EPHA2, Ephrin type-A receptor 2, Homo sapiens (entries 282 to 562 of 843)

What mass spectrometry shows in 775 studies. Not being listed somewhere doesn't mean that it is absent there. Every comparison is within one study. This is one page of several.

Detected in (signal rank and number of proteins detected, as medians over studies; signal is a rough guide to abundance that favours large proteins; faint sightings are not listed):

- Calu-3 cells | no. 2300 of 7400 (2 studies, 1600 to 3000)
- HFFF-TERT fibroblasts (Homo sapiens with Human betaherpesvirus 5) | no. 2200 of 7000 (2 studies, 800 to 3600)
- 143B cells | no. 1800 of 4500 (1 study)
- Huh7 cells (Homo sapiens with Dengue virus) | no. 1200 of 1800 (1 study)
- skin fibroblasts | no. 1800 of 4500 (5 studies, 790 to 4000)
- RH36 cells | no. 1800 of 4300 (1 study)
- T-REx-293 cells | no. 2300 of 7100 (2 studies, 2200 to 2400)
- LM3 cells | no. 2000 of 5300 (1 study)
- 293T cells (Homo sapiens with Severe acute respiratory syndrome coronavirus 2) | no. 2400 of 7600 (1 study)
- BJ fibroblasts | no. 1400 of 2500 (1 study)
- intracellular in epithelial cells (Pseudomonas aeruginosa with Homo sapiens) | no. 1800 of 4200 (1 study)
- AC16 cells | no. 2300 of 6500 (2 studies, 1900 to 2700)
- 293T cells | no. 2500 of 7600 (1 study)
- H4 cells | no. 2000 of 5100 (1 study)
- CHLA-266 cells | no. 1500 of 2700 (1 study)
- colon cancer cells | no. 2200 of 6100 (1 study)
- GSC456 glioblastoma stem cells | no. 2400 of 7000 (1 study)
- SUM159PT cells | no. 2200 of 6000 (4 studies, 1500 to 2700)
- HepG2 cells | no. 2400 of 7000 (16 studies, middle half 2000 to 3300)
- SK-N-SH cells (Homo sapiens with Japanese encephalitis virus) | no. 1600 of 3200 (1 study)
- tumor pericytes | no. 2200 of 5600 (1 study)
- Flp-In T-REx 293 cells | no. 2700 of 8300 (1 study)
- organotypic epidermis | no. 2400 of 6700 (1 study)
- embryoid bodies | no. 2500 of 7200 (1 study)
- colon organoids | no. 2200 of 5400 (2 studies, 760 to 3600)
- pancreatic stellate cells | no. 1900 of 4200 (1 study)
- SK-N-SH cells (Homo sapiens with West Nile virus) | no. 1700 of 3200 (1 study)
- HFF-1 cells (Homo sapiens with Monkeypox virus) | no. 1700 of 3000 (1 study)
- MCF7 cells | no. 2400 of 6400 (11 studies, middle half 1800 to 3700)
- metastatic pancreatic ductal adenocarcinoma tumor | no. 2500 of 7000 (1 study)
- neural progenitor cells | no. 2600 of 7500 (2 studies, 2500 to 2700)
- dental pulp stem cells | no. 2000 of 4400 (1 study)
- DLD-1 cells | no. 2100 of 4600 (7 studies, 1600 to 4300)
- fibroblasts (Homo sapiens with human cytomegalovirus) | no. 2500 of 6600 (1 study)
- patient-derived glioblastoma cells | no. 2000 of 4100 (1 study)
- differentiated neural progenitor cells | no. 2400 of 5900 (1 study)
- epithelial cells | no. 1600 of 2900 (1 study)
- SK-N-SH cells | no. 1800 of 3300 (1 study)
- VL-17A cells | no. 2400 of 6100 (1 study)
- LS174T cells | no. 2100 of 4700 (2 studies, 1100 to 3200)
- Huh-7 Lunet cells | no. 1600 of 2700 (1 study)
- Caki-1 cells | no. 1500 of 2200 (1 study)
- HAP1 cells | no. 2700 of 7200 (8 studies, middle half 2000 to 3900)
- MKN cells | no. 1500 of 2200 (1 study)
- jejunal enteroids | no. 2600 of 6700 (1 study)
- K029A cells | no. 2600 of 6600 (1 study)
- AC16 cells (Homo sapiens with Severe acute respiratory syndrome coronavirus 2) | no. 2100 of 4400 (1 study)
- RD cells (Homo sapiens with Enterovirus A71) | no. 1600 of 2600 (1 study)
- coronary artery smooth muscle cells | no. 1900 of 3600 (2 studies, 1800 to 2100)
- LN-229 cells | no. 1700 of 2900 (1 study)
- HMEC-1 cells | no. 1900 of 3300 (1 study)
- iPSC-derived cardiac cells | no. 2700 of 6800 (1 study)
- pancreatic duct-like organoids | no. 2300 of 5000 (2 studies)
- OMM2.3 cells | no. 1900 of 3300 (1 study)
- D283 Med cells | no. 3300 of 9600 (1 study)
- head and neck squamous cell carcinoma tumor | no. 3300 of 9200 (1 study)
- granulosa cells | no. 2300 of 4600 (3 studies, 2100 to 2700)
- A549-hACE2 cells (Homo sapiens with Severe acute respiratory syndrome coronavirus 2) | no. 2800 of 6700 (1 study)
- MDA-MB-468 cells | no. 3600 of 11000 (1 study)
- A2780 cells | no. 3000 of 7300 (3 studies, 2600 to 3300)
- iPSC-derived midbrain progenitor cells | no. 2900 of 6700 (1 study)
- bone marrow mesenchymal progenitor cells | no. 2100 of 3500 (1 study)
- embryonic stem cells | no. 3000 of 7200 (5 studies, 2800 to 4600)
- oral squamous cell carcinoma | no. 2400 of 4600 (1 study)
- T47D cells | no. 2400 of 4800 (1 study)
- iPSC-derived neuronal cells | no. 3100 of 7600 (1 study)
- OE19 cells | no. 2000 of 3200 (1 study)
- H1975 cells | no. 2000 of 3000 (1 study)
- pancreatic islets | no. 2400 of 4700 (1 study)
- meibomian gland carcinoma cells | no. 2200 of 3800 (1 study)
- NCI-H2030 cells | no. 2700 of 5600 (2 studies, 2300 to 3100)
- brain organoids (Homo sapiens with Oropouche virus) | no. 2600 of 5200 (1 study)
- Caco-2 cells | no. 3000 of 6800 (3 studies, 1600 to 4500)
- HEK293 cells | no. 3000 of 6800 (26 studies, middle half 2000 to 3700)
- foreskin fibroblasts | no. 3100 of 7200 (1 study)
- cytotrophoblast progenitor cells | no. 2000 of 2900 (1 study)
- PNT1A cells | no. 2700 of 5300 (1 study)
- Ishikawa cells | no. 2700 of 5400 (2 studies, 1000 to 4400)
- aortic smooth muscle cells | no. 2700 of 5300 (1 study)
- A-498 cells | no. 3300 of 7400 (1 study)
- cerebral organoids | no. 3300 of 7500 (3 studies, 1800 to 3600)
- QBI-293 cells | no. 3200 of 7000 (1 study)
- U-87 MG cells | no. 3400 of 7900 (2 studies, 2800 to 4000)
- LNCaP cells | no. 3100 of 6300 (3 studies, 2000 to 6000)
- SH-SY5Y cells | no. 3700 of 9000 (6 studies, 890 to 5200)
- Caco-2 cells (Homo sapiens with Severe acute respiratory syndrome coronavirus 2) | no. 2800 of 5100 (4 studies, 1600 to 3300)
- BT-474 cells | no. 3300 of 7300 (2 studies, 2200 to 4500)
- colon | no. 2600 of 4300 (1 study)
- SK-MEL-2 cells | no. 3200 of 6600 (1 study)
- lung | no. 2700 of 4700 (1 study)
- SK-N-SH cells (Homo sapiens with Severe acute respiratory syndrome coronavirus 2) | no. 2700 of 4600 (1 study)
- craniopharyngioma | no. 2900 of 5300 (1 study)
- C3A cells | no. 2400 of 3400 (1 study)
- HEK293T cells | no. 3500 of 7200 (12 studies, middle half 3200 to 4200)
- liver | no. 3400 of 7000 (3 studies, 3000 to 4200)
- skin | no. 2600 of 4000 (2 studies, 2300 to 2900)
- retinal pigment epithelium | no. 3500 of 7100 (1 study)
- cervical squamous cell carcinoma cells | no. 3300 of 6300 (1 study)
- induced hepatocytes | no. 3200 of 5900 (1 study)
- Flp-In 293 cells | no. 3700 of 7700 (1 study)
- A549-hACE2 cells | no. 3400 of 6700 (1 study)
- MEL202 R625G-DEG cells | no. 3800 of 7900 (1 study)
- HepAD38 cells | no. 2900 of 4400 (1 study)
- pancreas | no. 3500 of 6400 (1 study)
- bile duct | no. 3000 of 4600 (1 study)
- HEK293A cells | no. 2900 of 4400 (1 study)
- synovial fibroblasts | no. 3400 of 6000 (1 study)
- OVSAHO cells | no. 3100 of 5000 (1 study)
- iPSC-derived neural cells | no. 4100 of 8300 (1 study)
- cortical organoids | no. 3200 of 4900 (1 study)
- melanoma | no. 3900 of 7400 (2 studies, 3500 to 4300)
- articular chondrocytes | no. 3900 of 7200 (1 study)
- pericytes | no. 3800 of 6500 (1 study)
- iPSC-derived microglia | no. 3800 of 6500 (1 study)
- induced pluripotent stem cells | no. 4200 of 7800 (11 studies, middle half 3700 to 4700)
- soleus muscle | no. 3700 of 5800 (1 study)
- OV231 cells | no. 4200 of 7200 (1 study)
- pericytes (Homo sapiens with Human immunodeficiency virus 1 with Severe acute respiratory syndrome coronavirus 2) | no. 4000 of 6500 (1 study)
- HEK293 Flp-In cells | no. 4600 of 8400 (1 study)
- SK-MEL-28 cells | no. 5200 of 11000 (1 study)
- 22Rv1 cells | no. 3900 of 6000 (5 studies, 1500 to 4200)
- SK-N-BE(2) cells | no. 3900 of 6000 (1 study)
- KM12L4a cells | no. 3800 of 5600 (1 study)
- intestinal organoid monolayers (Homo sapiens with microbial community) | no. 4100 of 6300 (1 study)
- pericytes (Homo sapiens with Severe acute respiratory syndrome coronavirus 2) | no. 4200 of 6500 (1 study)
- KCNR cells | no. 5100 of 8700 (1 study)
- HaCaT cells | no. 5100 of 8400 (1 study)
- BT-20 cells | no. 5000 of 8100 (1 study)
- medulloblastoma | no. 5100 of 8200 (1 study)
- medulloblastoma tumor | no. 5200 of 8300 (1 study)
- induced neurons | no. 5400 of 8700 (2 studies, 5300 to 5400)
- colorectal tumor | no. 5900 of 10000 (1 study)
- iPSC-derived macrophages | no. 5700 of 9100 (1 study)

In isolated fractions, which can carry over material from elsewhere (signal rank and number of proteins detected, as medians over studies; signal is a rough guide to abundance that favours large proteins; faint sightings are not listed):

- MIA PaCa-2 cells, cell surface | no. 9 of 1300 (1 study)
- OVCAR-8 cells, cell surface | no. 18 of 1300 (1 study)
- pancreatic cancer cell lines, cell surface | no. 31 of 3600 (1 study)
- PANC-1 cells, extracellular vesicles | no. 34 of 2500 (1 study)
- PC-3 cells, extracellular vesicles | no. 23 of 1000 (3 studies, 13 to 440)
- N/TERT keratinocytes, cell surface | no. 42 of 2800 (1 study)
- MDA-MB-231 cells, cell surface | no. 14 of 310 (2 studies, 12 to 17)
- PANC-1 cells, cell surface | no. 33 of 1400 (1 study)
- glioma cells, extracellular vesicles | no. 31 of 980 (1 study)
- HFFF-TERT fibroblasts, cell surface | no. 48 of 1900 (2 studies, 37 to 60)
- A549 cells, early endosomes (Homo sapiens with Influenza A virus) | no. 100 of 7400 (1 study)
- LAPC-4 cells, extracellular vesicles | no. 100 of 5600 (1 study)
- HCT116 cells, extracellular vesicles | no. 59 of 1800 (1 study)
- AGS cells, extracellular vesicles (Homo sapiens with Helicobacter pylori) | no. 57 of 1600 (1 study)
- AGS cells, extracellular vesicles | no. 65 of 1400 (1 study)
- kidney organoids, cell surface | no. 35 of 350 (1 study)
- trophectoderm stem cells, extracellular vesicles | no. 91 of 2300 (1 study)
- BxPC-3 cells, extracellular vesicles (Homo sapiens with Rattus norvegicus) | no. 61 of 960 (1 study)
- A549 cells, late endosomes (Homo sapiens with Influenza A virus) | no. 170 of 7200 (1 study)
- SHEP21N cells, membranes | no. 110 of 3200 (1 study)
- 786-O cells, extracellular vesicles | no. 54 of 690 (1 study)
- iPSC-derived astrocytes, extracellular vesicles | no. 130 of 3600 (1 study)
- COLO 205 cells, extracellular vesicles | no. 99 of 2100 (1 study)
- HUVEC, extracellular matrix deposit | no. 95 of 1700 (1 study)
- iPSC-derived astrocytes, extracellular vesicles (Homo sapiens with JC polyomavirus) | no. 140 of 3600 (1 study)
- SW480 cells, extracellular vesicles | no. 100 of 1600 (2 studies, 83 to 120)
- pancreatic stellate cells, cell surface | no. 110 of 1800 (1 study)
- PC-3 cells, membranes | no. 190 of 4600 (1 study)
- colorectal cancer organoids, culture medium | no. 180 of 3700 (1 study)
- BxPC-3 cells, extracellular vesicles | no. 75 of 650 (1 study)
- HIPEC cells, extracellular vesicles (Homo sapiens with Human betaherpesvirus 5) | no. 140 of 2300 (1 study)
- H1299 cells, extracellular vesicles | no. 80 of 640 (1 study)
- MDA-MB-231 cells, extracellular vesicles | no. 130 of 1800 (7 studies, 28 to 200)
- MRC-5 cells, membranes | no. 180 of 2800 (1 study)
- HCT116 cells, membranes | no. 190 of 3100 (2 studies, 140 to 240)
- fibroblasts, culture medium | no. 130 of 1300 (1 study)
- HIPEC cells, extracellular vesicles | no. 170 of 2200 (1 study)
- ARPE-19 cells, extracellular vesicles | no. 150 of 1700 (1 study)
- brain microvascular endothelial cells, extracellular vesicles | no. 140 of 1500 (1 study)
- SK-N-AS cells, plasma membrane | no. 250 of 4400 (1 study)
- myoblasts, membranes | no. 210 of 3000 (1 study)
- fibroblasts, organelles | no. 320 of 6700 (1 study)
- trophectoderm stem cells, cell surface | no. 120 of 1000 (1 study)
- HF-TERT fibroblasts, cell surface (Homo sapiens with human cytomegalovirus) | no. 160 of 1700 (1 study)
- brain microvascular endothelial cells, extracellular vesicles (Homo sapiens with Escherichia coli) | no. 140 of 1200 (1 study)
- PNT2 cells, membranes | no. 220 of 3000 (1 study)
- SK-MEL-147 cells, extracellular vesicles | no. 97 of 500 (1 study)
- fibroblasts, organelles (Homo sapiens with Murine respirovirus) | no. 370 of 6700 (1 study)
- H1299 cells, nuclear inclusions | no. 260 of 3300 (1 study)
- glioblastoma cells, mitochondria-associated membranes | no. 390 of 7500 (1 study)
- ARPE-19 cells, early endosomes | no. 230 of 2600 (1 study)
- placental mesenchymal stromal cells, extracellular vesicles | no. 150 of 880 (1 study)
- NCI-H358 cells in decellularized lung scaffold, extracellular matrix extract (Homo sapiens with Rattus norvegicus) | no. 280 of 3000 (1 study)
- MDA-MB-231 cells, perchloric acid-soluble fraction | no. 120 of 540 (1 study)
- RKO cells, culture medium | no. 260 of 2200 (1 study)
- LoVo cells, extracellular vesicles | no. 240 of 2000 (1 study)
- Huh7 cells, cytoplasm | no. 420 of 5700 (1 study)
- HT-29 cells, extracellular vesicles | no. 270 of 2300 (1 study)
- virions (Zaire ebolavirus with Homo sapiens) | no. 330 of 3300 (1 study)
- T128 cells, cell surface | no. 310 of 2800 (1 study)
- lung adenocarcinoma cell lines, membranes | no. 280 of 2200 (1 study)
- PANC-1 cells, culture medium | no. 260 of 1600 (3 studies, 81 to 620)
- cardiac progenitor cells, extracellular vesicles | no. 200 of 960 (2 studies, 200 to 210)
- U2OS cells, mitochondria | no. 310 of 2100 (1 study)
- HEK293T cells, extracellular vesicles | no. 400 of 3400 (2 studies, 350 to 460)
- MRC-5 cells, extracellular vesicles | no. 200 of 830 (1 study)
- pancreatic cancer cell lines, nucleus | no. 370 of 2800 (1 study)
- rhabdomyosarcoma cells, membranes | no. 480 of 4500 (1 study)
- MIA PaCa-2 cells, culture medium | no. 320 of 1900 (2 studies, 240 to 390)
- SK-OV-3 cells, extracellular vesicles | no. 280 of 1200 (1 study)
- fibroblasts, nucleus | no. 700 of 6600 (1 study)
- pancreatic cancer cell lines, culture medium | no. 490 of 2900 (2 studies, 37 to 940)
- HaCaT cells, cell surface | no. 300 of 1100 (1 study)
- fibroblasts, nucleus (Homo sapiens with Murine respirovirus) | no. 770 of 6600 (1 study)
- iPSC-derived cardiac fibroblast matrix, decellularized extracellular matrix | no. 730 of 5700 (1 study)
- HCT116 cells, nucleus | no. 620 of 4100 (2 studies, 430 to 820)
- ARPE-19 cells, late endosomes | no. 480 of 2400 (1 study)
- Caco-2 cells, extracellular vesicles | no. 420 of 1700 (1 study)
- HCT116 cells, cytoplasm | no. 560 of 2700 (1 study)
- SUIT-2 cells, culture medium | no. 470 of 1900 (1 study)
- trophectoderm stem cells, nanovesicles | no. 500 of 2100 (1 study)
- COLO 205 cells, culture medium | no. 520 of 2200 (1 study)
- MIHA cells, extracellular vesicles | no. 480 of 1800 (1 study)
- SH-SY5Y cells, plasma membrane | no. 810 of 4600 (1 study)
- Huh7 cells, nucleus | no. 790 of 4200 (1 study)
- MDA-MB-231 cells, culture medium | no. 660 of 3000 (1 study)
- breast fibroblasts, extracellular vesicles | no. 530 of 1900 (1 study)
- NLF cells, plasma membrane | no. 820 of 4300 (1 study)
- RPE1 cells, chromatin | no. 870 of 4600 (1 study)
- HCT116 cells, mitochondria | no. 680 of 2700 (1 study)
- Kelly cells, plasma membrane | no. 780 of 3400 (1 study)
- IMR-90 cells, insoluble fraction | no. 1200 of 7300 (1 study)
- HEK293T cells, lysosomes | no. 730 of 2700 (1 study)
- U2OS cells, mitochondrial membranes | no. 850 of 3600 (1 study)
- colorectal cancer cell lines, culture medium | no. 920 of 4100 (1 study)
- Expi293F cells, extracellular vesicles | no. 800 of 2900 (1 study)
- cancer-associated fibroblasts, culture medium | no. 960 of 4100 (1 study)
- lung cancer cell lines, culture medium | no. 1000 of 4100 (1 study)
- vascular smooth muscle cells, extracellular vesicles | no. 970 of 3900 (1 study)
- IMR-90 cells, soluble fraction | no. 1300 of 7100 (1 study)
- MDA-MB-231 cells, membranes | no. 1000 of 4300 (1 study)
- MDA-MB-231 cells, nucleus | no. 1100 of 4600 (1 study)
- HEK293 cells, mitochondria | no. 1500 of 6900 (3 studies, 760 to 1600)
- LS1034 cells, culture medium | no. 1400 of 5700 (1 study)
- SW480 cells, culture medium | no. 1400 of 5100 (1 study)
- 16HBE14o- cells, microvesicles (Homo sapiens with Mycobacteroides abscessus) | no. 1400 of 4500 (1 study)

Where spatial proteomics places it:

- plasma membrane | U2OS cells, Flp-In 293 cells, MRC-5 cells, fibroblasts, HFFF2 cells, HCC827 cells, NCI-H322 cells, U251 cells, HEK293 cells, CFBE41o- cells, A549 cells

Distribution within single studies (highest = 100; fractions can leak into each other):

- stomach cancer cell lines 100, thyroid cancer cells 100, urinary tract cancer cells 96, kidney cancer cell lines 92, down to haematopoietic and lymphoid cancer cell lines 10
- hCMEC/D3 cells plasma membrane 100, HBMEC/ciB cells plasma membrane 86, hCMEC/D3 cells crude membranes 51, HBMEC/ciB cells crude membranes 46
- BT-549 cells 100, HCC1937 cells 39, HCC1954 cells 30, HCC1569 cells 16, down to LCC2 cells 10
- HCC38 cells 100, MDA-MB-157 cells 58, SUM149PT cells 52, BT-20 cells 28, down to T47D cells 14
- BT-549 cells 100, MDA-MB-231 cells 47, HCC1937 cells 25, SUM185PE cells 21, down to MDA-MB-453 cells 12
- hepatic stellate cells 100, liver sinusoidal endothelial cells 49
- embryoid bodies 100, foreskin fibroblasts 84, induced pluripotent stem cells 53
- RKO cells 100, HT-29 cells 77, induced pluripotent stem cells 34
- foreskin fibroblasts 100, embryoid bodies 79, embryonic stem cells 53
- foreskin fibroblasts 100, embryonic stem cells 72, embryoid bodies 40
- RPMI-7951 cells 100, SK-MEL-1 cells 91, G-361 cells 51, SH-4 cells 39, down to SK-MEL-3 cells 33
- SU.86.86 cells 100, KYSE-270 cells 18, COR-L24 cells 1, TT cells 1
- PNT2 cells membranes 100, Caco-2 cells membranes 19
- HUVEC 100, iPSC-derived endothelial cells 82, induced pluripotent stem cells 14
- fractions of trophectoderm stem cells: extracellular vesicles 100, nanovesicles 11, whole 7
- RPE1 cells 100, U2OS cells 57, HCT116 cells 50, HEK293T cells 6
- Huh7 cells 100, HLF cells 74, SNU-182 cells 72, PH5CH hepatocytes 71, down to HuH-1 cells 11
- LPS141 cells 100, BLM cells 96, SK-MEL-147 cells 69, A431 cells 67, down to SK-MEL-2 cells 11
- AsPC-1 cells 100, HPAC cells 93, PANC-1 cells 50, Panc 10.05 cells 49, down to MIA PaCa-2 cells 18
- GAMG cells 100, A549 cells 53, RKO cells 35, U2OS cells 33, down to K562 cells 1
- PH5CM-LTb1 cells 100, Huh7 cells 85, PH5CH-LTm cells 69, HLF cells 62, down to HuH-1 cells 9
- NCI-H23 cells culture medium 100, NCI-H1975 cells culture medium 67, NCI-H1437 cells culture medium 13
- GIN31 cells 100, GIN8 cells 42, astrocytes 38, GIN28 cells 32
- GIN31 cells membranes 100, GIN8 cells membranes 70, GIN28 cells membranes 63, astrocytes membranes 49
- NIH:OVCAR-3 cells 100, ES-2 cells 98, KURAMOCHI cells 96, SK-OV-3 cells 94, down to A2780 cells 19
- BT-549 cells 100, MDA-MB-231 cells 69, MCF10A cells 14

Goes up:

- human 22Rv1 prostate cancer cells; long-term zinc treatment vs untreated: 9.5x (n=3)
- human A375 melanoma cells; BRAF inhibitor-resistant vs sensitive A375 cells: 1.8x (n=3)
- BRAF-inhibitor-resistant human A375R melanoma cells selected with PLX4032 vs human A375 melanoma cells; BRAF-inhibitor-resistant A375R vs parental A375, both DMSO-treated: 1.7x (n=4)
- human A549 lung adenocarcinoma cells; cisplatin-resistant vs control: 1.7x (n=3)
- human A549 lung carcinoma cells (lysate); actinomycin D + nutlin-3a vs untreated: 7x (n=3)
- human A549 cells; NS1 G184R vs NS1 G184 virus (dsRNA-binding mutant, F103/M106 background): 1.8x (n=6)
- human A549 lung adenocarcinoma cells; bleomycin (60 ug/mL, 72 h) vs DMSO control: 1.7x (n=5)
- human A549 lung carcinoma cells; cisplatin vs dimethylformamide vehicle: 2.1x (n=5)
- human A549-ACE2 cells; SARS-CoV-2 infection (24 h) vs mock: 1.8x (n=4)
- human A549-ACE2 cells; tubercidin vs DMSO, SARS-CoV infected: 2x (n=4)
- human A549-ACE2 cells; tubercidin vs DMSO, SARS-CoV-2 infected: 1.8x (n=4)
- human A549-hACE2 cells; SARS-CoV-2 infection vs mock infection, both with DMSO: 1.4x (n=2)
- human A673 Ewing sarcoma cells with doxycycline-inducible EWSR1-FLI1 shRNA; doxycycline-induced EWSR1-FLI1 knockdown vs untreated: 1.8x (n=3)
- extracellular vesicles isolated from human amniotic fluid; term vs second trimester gestation: 1.5x (n=6)
- primary human brain microvascular endothelial cells; paraquat (100 µM, 24 h) vs untreated: 1.8x (n=3)